**Major allergen beta-lactoglobulin (B5B0D4) in Bos taurus**

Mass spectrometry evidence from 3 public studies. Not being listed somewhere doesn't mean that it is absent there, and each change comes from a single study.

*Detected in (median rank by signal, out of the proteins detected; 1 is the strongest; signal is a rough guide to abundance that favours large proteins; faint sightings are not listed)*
milk; rank 5 of 290 (2 studies, 2 to 8)
milk (Bos mutus with Bos taurus); rank 12 of 410 (1 study)
kidney; rank 450 of 5200 (1 study)

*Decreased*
skimmed milk of mid-lactation Holstein cows; 5 days of high-intensity feed restriction vs before restriction: 1.7x (n=8)